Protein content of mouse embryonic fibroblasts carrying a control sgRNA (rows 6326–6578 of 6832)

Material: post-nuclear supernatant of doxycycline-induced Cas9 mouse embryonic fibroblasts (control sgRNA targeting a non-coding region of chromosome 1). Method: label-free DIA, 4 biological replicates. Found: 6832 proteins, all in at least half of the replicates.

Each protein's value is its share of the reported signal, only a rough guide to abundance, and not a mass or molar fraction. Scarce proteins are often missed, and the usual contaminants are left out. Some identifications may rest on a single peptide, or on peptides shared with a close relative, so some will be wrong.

Prorsd1 (Prolyl-tRNA synthetase associated domain-containing protein 1): 2.1 ppm; Flvcr1 (Choline/ethanolamine transporter FLVCR1): 2.1 ppm, seen in 3 of 4; Arhgap18 (Rho GTPase-activating protein 18): 2.1 ppm; Hid1 (Protein HID1): 2.1 ppm; Polg2 (DNA polymerase subunit gamma-2): 2.1 ppm; Eya4 (Protein phosphatase EYA4): 2.1 ppm; Dhrs3 (Short-chain dehydrogenase/reductase 3): 2.1 ppm, seen in 3 of 4; Calhm2 (Calcium homeostasis modulator protein 2): 2.1 ppm; Plekhg2 (Pleckstrin homology domain-containing family G member 2): 2.1 ppm; Hbegf (Proheparin-binding EGF-like growth factor): 2.1 ppm, seen in 3 of 4; Zdhhc21 (Palmitoyltransferase ZDHHC21): 2.1 ppm, seen in 3 of 4; Vamp5 (Vesicle-associated membrane protein 5): 2.1 ppm, seen in 3 of 4; Cabin1 (Calcineurin binding protein 1): 2.1 ppm, seen in 3 of 4; Pnpla7 (Patatin-like phospholipase domain-containing protein 7): 2.1 ppm; Zmym1 (Zinc finger, MYM domain containing 1): 2.1 ppm; Dhrsx (Polyprenol dehydrogenase): 2.1 ppm; Ttyh3 (Protein tweety homolog 3): 2.1 ppm; Rere (Arginine-glutamic acid dipeptide repeats protein): 2.1 ppm; Ube3b (Ubiquitin-protein ligase E3B): 2.1 ppm; Ccnl2 (Cyclin-L2): 2.1 ppm; Haus2 (HAUS augmin-like complex subunit 2): 2.1 ppm; Abhd5 (1-acylglycerol-3-phosphate O-acyltransferase ABHD5): 2.1 ppm; Traf7 (E3 ubiquitin-protein ligase TRAF7): 2.1 ppm, seen in 3 of 4; Q8C5K5 (Uncharacterized protein CXorf38 homolog): 2 ppm, seen in 2 of 4; Pomt1 (Protein O-mannosyl-transferase 1): 2 ppm; Anapc11 (Anaphase-promoting complex subunit 11): 2 ppm, seen in 3 of 4; Dennd4a (DENN domain containing 4A): 2 ppm.
Ehbp1 (EH domain-binding protein 1): 2 ppm; Brip1 (Fanconi anemia group J protein homolog): 2 ppm; Gtpbp3 (5-taurinomethyluridine-[tRNA] synthase subunit GTPB3, mitochondrial): 2 ppm; Nubpl (Iron-sulfur cluster transfer protein NUBPL): 2 ppm; Q5XFZ0 (UPF0711 protein C18orf21 homolog): 2 ppm; Pop7 (Ribonuclease P protein subunit p20): 2 ppm; Wrap53 (Telomerase Cajal body protein 1): 2 ppm; Crbn (Protein cereblon): 2 ppm; Usp6nl (USP6 N-terminal-like protein): 2 ppm; Furin (Furin): 2 ppm, seen in 3 of 4; Nopchap1 (NOP protein chaperone 1): 2 ppm; Sp3 (Transcription factor Sp3): 2 ppm; Plekhh3 (Pleckstrin homology domain-containing family H member 3): 2 ppm; Brk1 (Protein BRICK1): 2 ppm; Arrb1 (Beta-arrestin-1): 2 ppm; Itpkc (Inositol-trisphosphate 3-kinase C): 2 ppm, seen in 3 of 4; Znf654 (Zinc finger protein 654): 2 ppm; Cdh13 (Cadherin-13): 2 ppm, seen in 3 of 4; Ralgapa1 (Ral GTPase-activating protein subunit alpha-1): 2 ppm; Ccdc91 (Coiled-coil domain-containing protein 91): 2 ppm; Hrob (Homologous recombination OB-fold protein): 2 ppm; Cox10 (Protoheme IX farnesyltransferase, mitochondrial): 2 ppm; Ino80c (INO80 complex subunit C): 2 ppm; Chpf (Chondroitin sulfate synthase 2): 2 ppm; Pars2 (Probable proline--tRNA ligase, mitochondrial): 2 ppm, seen in 3 of 4; Tinf2 (TERF1-interacting nuclear factor 2): 1.9 ppm; Glcci1 (Glucocorticoid-induced transcript 1 protein): 1.9 ppm, seen in 3 of 4.
Smoc2 (SPARC-related modular calcium-binding protein 2): 1.9 ppm; Pdcd4 (Programmed cell death protein 4): 1.9 ppm, seen in 3 of 4; Slc29a3 (Equilibrative nucleoside transporter 3): 1.9 ppm; ENSEMBL:ENSBTAP00000038329 (taurus) 9 kDa protein): 1.9 ppm, seen in 2 of 4; Kat5 (Histone acetyltransferase KAT5): 1.9 ppm; Mospd1 (Motile sperm domain-containing protein 1): 1.9 ppm, seen in 3 of 4; Ints15 (Integrator complex subunit 15): 1.9 ppm; Tceanc2 (Transcription elongation factor A N-terminal and central domain-containing protein 2): 1.9 ppm, seen in 3 of 4; Tgfb3 (Transforming growth factor beta-3 proprotein): 1.9 ppm; Coro1a (Coronin-1A): 1.9 ppm, seen in 3 of 4; Dip2c (Disco interacting protein 2 homolog C): 1.9 ppm, seen in 3 of 4; Xaf1 (XIAP-associated factor 1): 1.9 ppm, seen in 3 of 4; Foxj3 (Forkhead box protein J3): 1.9 ppm; Lrch2 (Leucine-rich repeat and calponin homology domain-containing protein 2): 1.9 ppm; Zeb2 (Zinc finger E-box-binding homeobox 2): 1.9 ppm; Dipk2a (Divergent protein kinase domain 2A): 1.9 ppm, seen in 3 of 4; Lsm10 (U7 snRNA-associated Sm-like protein LSm10): 1.9 ppm, seen in 3 of 4; Cyb5r4 (Cytochrome b5 reductase 4): 1.9 ppm; Pla2g6 (85/88 kDa calcium-independent phospholipase A2): 1.9 ppm, seen in 3 of 4; Znf787 (Zinc finger protein 787): 1.9 ppm; Neo1 (Neogenin): 1.9 ppm, seen in 2 of 4; Tmem181a (Transmembrane protein 181A): 1.9 ppm; Il5 (Interleukin-5): 1.9 ppm, seen in 2 of 4; Efcab14 (EF-hand calcium-binding domain-containing protein 14): 1.9 ppm; Ddx59 (Probable ATP-dependent RNA helicase DDX59): 1.9 ppm; Chd2 (Chromodomain-helicase-DNA-binding protein 2): 1.9 ppm; Acss2 (Acetyl-coenzyme A synthetase, cytoplasmic): 1.9 ppm, seen in 3 of 4.
Rtel1 (Regulator of telomere elongation helicase 1): 1.9 ppm, seen in 3 of 4; Sapcd2 (Suppressor APC domain-containing protein 2): 1.9 ppm, seen in 3 of 4; Rbm45 (RNA-binding protein 45): 1.8 ppm; Itgb3 (Integrin beta-3): 1.8 ppm; Polr3e (DNA-directed RNA polymerase III subunit RPC5): 1.8 ppm; Trpv4 (Transient receptor potential cation channel subfamily V member 4): 1.8 ppm; Oser1 (Oxidative stress-responsive serine-rich protein 1): 1.8 ppm, seen in 3 of 4; Stard3 (StAR-related lipid transfer protein 3): 1.8 ppm, seen in 3 of 4; Trappc13 (Trafficking protein particle complex subunit 13): 1.8 ppm; Phka2 (Phosphorylase b kinase regulatory subunit alpha, liver isoform): 1.8 ppm; Kmt2b (Histone-lysine N-methyltransferase 2B): 1.8 ppm, seen in 3 of 4; Cacnb2/Cacnb4/Cacnb1 (Voltage-dependent L-type calcium channel subunit beta-2): 1.8 ppm, seen in 2 of 4; Bmal1 (Basic helix-loop-helix ARNT-like protein 1): 1.8 ppm; Ankrd27 (Ankyrin repeat domain-containing protein 27): 1.8 ppm; Trim35 (E3 ubiquitin-protein ligase TRIM35): 1.8 ppm; Simc1 (SUMO-interacting motif-containing protein 1): 1.8 ppm, seen in 3 of 4; Abl1 (Tyrosine-protein kinase ABL1): 1.8 ppm; Zc3h8 (Zinc finger CCCH domain-containing protein 8): 1.8 ppm; Ap5b1 (AP-5 complex subunit beta-1): 1.8 ppm; Evi5 (Ecotropic viral integration site 5 protein): 1.8 ppm, seen in 3 of 4; Tspan4 (Tetraspanin-4): 1.8 ppm; Ferry3 (FERRY endosomal RAB5 effector complex subunit 3): 1.8 ppm, seen in 3 of 4; Mad2l1bp (MAD2L1-binding protein): 1.8 ppm, seen in 3 of 4; Donson (Protein downstream neighbor of Son): 1.8 ppm, seen in 3 of 4; Cenpi (Centromere protein I): 1.8 ppm; B3GNT2 (N-acetyllactosaminide beta-1,3-N-acetylglucosaminyltransferase 2): 1.8 ppm; Tfap4 (Activator protein 4): 1.8 ppm.
Vrk3 (Serine/threonine-protein kinase VRK3): 1.8 ppm, seen in 3 of 4; Khnyn (Protein KHNYN): 1.8 ppm, seen in 3 of 4; Tom1l1 (TOM1-like protein 1): 1.8 ppm; Dhx35 (RNA helicase): 1.8 ppm; Stard4 (StAR-related lipid transfer protein 4): 1.8 ppm; Myl6b (Myosin light chain 6B): 1.8 ppm, seen in 3 of 4; Urb2 (URB2 ribosome biogenesis 2 homolog (S. cerevisiae)): 1.8 ppm, seen in 3 of 4; Fam76a (Protein FAM76A): 1.8 ppm, seen in 3 of 4; Kif7 (Kinesin-like protein KIF7): 1.8 ppm, seen in 3 of 4; Kansl2 (KAT8 regulatory NSL complex subunit 2): 1.8 ppm; Tmco6 (Transmembrane and coiled-coil domain-containing protein 6): 1.8 ppm, seen in 3 of 4; Med7 (Mediator of RNA polymerase II transcription subunit 7): 1.8 ppm, seen in 3 of 4; Arhgap19 (Rho GTPase-activating protein 19): 1.8 ppm; Bmpr1a (Bone morphogenetic protein receptor type-1A): 1.8 ppm; Klhl20 (Kelch-like protein 20): 1.7 ppm; Cnnm3 (Metal transporter CNNM3): 1.7 ppm; Lurap1l (Leucine rich adaptor protein 1-like): 1.7 ppm; Aurkb (Aurora kinase B): 1.7 ppm; Ap4b1 (AP-4 complex subunit beta-1): 1.7 ppm; Stk11 (Serine/threonine-protein kinase STK11): 1.7 ppm; Dusp9 (Dual specificity protein phosphatase): 1.7 ppm; Sirt4 (NAD-dependent protein lipoamidase sirtuin-4, mitochondrial): 1.7 ppm; Fam193b (Protein FAM193B): 1.7 ppm; Cbll1 (E3 ubiquitin-protein ligase Hakai): 1.7 ppm, seen in 3 of 4; Atxn3 (Ataxin-3): 1.7 ppm; Mt1 (Metallothionein-1): 1.7 ppm; Manbal (Protein MANBAL): 1.7 ppm.
Ctdspl (CTD small phosphatase-like protein): 1.7 ppm, seen in 3 of 4; Srfbp1 (Serum response factor-binding protein 1): 1.7 ppm; Irf9 (Interferon regulatory factor 9): 1.7 ppm, seen in 2 of 4; Birc2 (Baculoviral IAP repeat-containing protein 2): 1.7 ppm, seen in 3 of 4; Shprh (E3 ubiquitin-protein ligase SHPRH): 1.7 ppm; Rrm2b (Ribonucleoside-diphosphate reductase subunit M2 B): 1.7 ppm, seen in 3 of 4; Taf15 (TAF15 RNA polymerase II, TATA box binding protein (TBP)-associated factor): 1.7 ppm; Tmem147 (BOS complex subunit TMEM147): 1.7 ppm; Dolk (Dolichol kinase): 1.7 ppm; Rassf7 (Ras association domain-containing protein 7): 1.7 ppm, seen in 3 of 4; Kptn (KICSTOR complex protein kaptin): 1.7 ppm; Stxbp6 (Syntaxin-binding protein 6): 1.7 ppm, seen in 2 of 4; Wdsub1 (WD repeat, SAM and U-box domain-containing protein 1): 1.7 ppm; Tulp4 (Tubby-related protein 4): 1.7 ppm, seen in 3 of 4; Commd9 (COMM domain-containing protein 9): 1.7 ppm; Ntpcr (Cancer-related nucleoside-triphosphatase homolog): 1.7 ppm; Rpf1 (Ribosome production factor 1): 1.7 ppm; Usp36 (Ubiquitin carboxyl-terminal hydrolase 36): 1.7 ppm; Cdk14 (Cyclin-dependent kinase 14): 1.7 ppm; Etv3 (ETS translocation variant 3): 1.7 ppm; Nabp2 (SOSS complex subunit B1): 1.7 ppm; Robo1 (Roundabout homolog 1): 1.6 ppm; Mapkapk3 (MAP kinase-activated protein kinase 3): 1.6 ppm, seen in 3 of 4; Eaf1 (ELL-associated factor 1): 1.6 ppm; Mcph1 (Microcephalin): 1.6 ppm; Ndufaf6 (NADH dehydrogenase (ubiquinone) complex I, assembly factor 6): 1.6 ppm; Nemp1 (Nuclear envelope integral membrane protein 1): 1.6 ppm.
Rlf (Rearranged L-myc fusion sequence): 1.6 ppm, seen in 3 of 4; Bin3 (Bridging integrator 3): 1.6 ppm, seen in 3 of 4; Ppp1r12b (Protein phosphatase 1 regulatory subunit 12B): 1.6 ppm; Maml2 (Mastermind like transcriptional coactivator 2): 1.6 ppm, seen in 3 of 4; Prkab2 (5'-AMP-activated protein kinase subunit beta-2): 1.6 ppm; Pheta1 (Sesquipedalian-1): 1.6 ppm; Rnf5 (E3 ubiquitin-protein ligase RNF5): 1.6 ppm; Gpt (Alanine aminotransferase 1): 1.6 ppm, seen in 3 of 4; Spryd3 (SPRY domain containing 3): 1.6 ppm, seen in 3 of 4; Slc25a33 (Solute carrier family 25 member 33): 1.6 ppm, seen in 2 of 4; Mpnd (MPN domain-containing protein): 1.6 ppm, seen in 2 of 4; Phykpl (5-phosphohydroxy-L-lysine phospho-lyase): 1.6 ppm; Inpp5e (Phosphatidylinositol polyphosphate 5-phosphatase type IV): 1.6 ppm; Tmed3 (Transmembrane emp24 domain-containing protein 3): 1.6 ppm, seen in 3 of 4; Bora (Protein aurora borealis): 1.6 ppm; Polg (DNA polymerase subunit gamma-1): 1.6 ppm; Tpgs1 (Tubulin polyglutamylase complex subunit 1): 1.6 ppm; Ptgs1 (Prostaglandin G/H synthase 1): 1.6 ppm, seen in 3 of 4; Banp (Protein BANP): 1.6 ppm, seen in 3 of 4; Tmem175 (Endosomal/lysosomal proton channel TMEM175): 1.6 ppm, seen in 3 of 4; Atg14 (Beclin 1-associated autophagy-related key regulator): 1.6 ppm; Cdkn1b (Cyclin-dependent kinase inhibitor 1B): 1.6 ppm, seen in 3 of 4; St3gal1 (CMP-N-acetylneuraminate-beta-galactosamide-alpha-2,3-sialyltransferase 1): 1.6 ppm; Tada2b (Transcriptional adapter): 1.6 ppm, seen in 3 of 4; Wdr35 (WD repeat-containing protein 35): 1.6 ppm; Kdelr1 (ER lumen protein-retaining receptor 1): 1.6 ppm, seen in 3 of 4; Senp2 (Sentrin-specific protease 2): 1.6 ppm.
Srd5a3 (Polyprenal reductase): 1.6 ppm; Macrod1 (ADP-ribose glycohydrolase MACROD1): 1.5 ppm, seen in 3 of 4; Airim (AFG2-interacting ribosome maturation factor): 1.5 ppm, seen in 2 of 4; Cep83 (Centrosomal protein of 83 kDa): 1.5 ppm; Timp3 (Metalloproteinase inhibitor 3): 1.5 ppm, seen in 2 of 4; Mier1 (Mesoderm induction early response protein 1): 1.5 ppm, seen in 3 of 4; Rhod (Rho-related GTP-binding protein RhoD): 1.5 ppm, seen in 3 of 4; Clcn6 (H(+)/Cl(-) exchange transporter 6): 1.5 ppm; Dnajc30 (DnaJ homolog subfamily C member 30, mitochondrial): 1.5 ppm, seen in 2 of 4; Dcaf11 (DDB1- and CUL4-associated factor 11): 1.5 ppm; Tnfrsf1b (Tumor necrosis factor receptor superfamily member 1B): 1.5 ppm, seen in 2 of 4; Atp7a (Copper-transporting ATPase 1): 1.5 ppm; Scai (Protein SCAI): 1.5 ppm; Znf280d (Zinc finger protein 280D): 1.5 ppm; Q9CQ90 (Uncharacterized protein C9orf85 homolog): 1.5 ppm, seen in 3 of 4; Mis12 (Protein MIS12 homolog): 1.5 ppm; Wdr41 (WD repeat-containing protein 41): 1.5 ppm, seen in 3 of 4; Znf740 (Zinc finger protein 740): 1.5 ppm, seen in 2 of 4; Otulin (Ubiquitin thioesterase otulin): 1.5 ppm; Med9 (Mediator of RNA polymerase II transcription subunit 9): 1.5 ppm, seen in 3 of 4; Ccdc90b (Coiled-coil domain-containing protein 90B, mitochondrial): 1.5 ppm, seen in 2 of 4; Id3 (DNA-binding protein inhibitor ID-3): 1.5 ppm, seen in 2 of 4; Gtf2h1 (General transcription factor IIH subunit 1): 1.5 ppm; Lmo4 (LIM domain transcription factor LMO4): 1.5 ppm, seen in 3 of 4; Pex7 (Peroxisomal targeting signal 2 receptor): 1.5 ppm, seen in 2 of 4; C9orf72 (Guanine nucleotide exchange factor C9orf72 homolog): 1.5 ppm; Fbxl15 (F-box/LRR-repeat protein 15): 1.5 ppm, seen in 3 of 4.
Q8R092 (Protein C1orf43 homolog): 1.5 ppm, seen in 3 of 4; Slc35c1 (GDP-fucose transporter 1): 1.5 ppm, seen in 3 of 4; Tstd3 (Thiosulfate sulfurtransferase/rhodanese-like domain-containing protein 3): 1.5 ppm, seen in 2 of 4; Dgkz (Diacylglycerol kinase zeta): 1.5 ppm, seen in 2 of 4; Tsen54 (tRNA-splicing endonuclease subunit Sen54): 1.4 ppm, seen in 3 of 4; Snx21 (Sorting nexin-21): 1.4 ppm, seen in 3 of 4; R3hdm4 (R3H domain-containing protein 4): 1.4 ppm, seen in 3 of 4; Snx14 (Sorting nexin-14): 1.4 ppm; Secisbp2l (Selenocysteine insertion sequence-binding protein 2-like): 1.4 ppm, seen in 3 of 4; Gchfr (GTP cyclohydrolase 1 feedback regulatory protein): 1.4 ppm, seen in 2 of 4; Ccdc61 (Centrosomal protein CCDC61): 1.4 ppm; Sumo3 (Small ubiquitin-related modifier 3): 1.4 ppm, seen in 3 of 4; Gen1 (Flap endonuclease GEN homolog 1): 1.4 ppm, seen in 3 of 4; Cnst (Consortin): 1.4 ppm; Tbx5 (T-box transcription factor TBX5): 1.4 ppm, seen in 3 of 4; Gnptg (N-acetylglucosamine-1-phosphotransferase subunit gamma): 1.4 ppm, seen in 2 of 4; Rttn (Rotatin): 1.4 ppm; Elk3 (ETS domain-containing protein Elk-3): 1.4 ppm; Heca (Hdc homolog, cell cycle regulator): 1.4 ppm; Zmat2 (Zinc finger matrin-type protein 2): 1.4 ppm; Uba52 (Ubiquitin-ribosomal protein eL40 fusion protein): 1.4 ppm; Eif2ak3 (Eukaryotic translation initiation factor 2-alpha kinase 3): 1.4 ppm; Znrf1 (E3 ubiquitin-protein ligase ZNRF1): 1.4 ppm; Entpd5 (Ectonucleoside triphosphate diphosphohydrolase 5): 1.4 ppm; Bbs7 (BBSome complex member BBS7): 1.4 ppm, seen in 3 of 4; Xylt2 (Xylosyltransferase 2): 1.4 ppm; Aktip (AKT-interacting protein): 1.4 ppm.
Rbm43 (RNA-binding protein 43): 1.4 ppm; Abcd4 (Lysosomal cobalamin transporter ABCD4): 1.4 ppm, seen in 3 of 4; Rad17 (Cell cycle checkpoint protein RAD17): 1.4 ppm; Slc35c2 (Solute carrier family 35 member C2): 1.4 ppm, seen in 3 of 4; Cep85 (Centrosomal protein of 85 kDa): 1.4 ppm, seen in 3 of 4; 2700097O09Rik (RIKEN cDNA 2700097O09 gene): 1.4 ppm; Tm4sf1 (Transmembrane 4 L6 family member 1): 1.4 ppm; Alas1 (5-aminolevulinate synthase, non-specific, mitochondrial): 1.4 ppm; Sik2 (Serine/threonine-protein kinase SIK2): 1.4 ppm; Ptprg (Receptor-type tyrosine-protein phosphatase gamma): 1.3 ppm, seen in 3 of 4.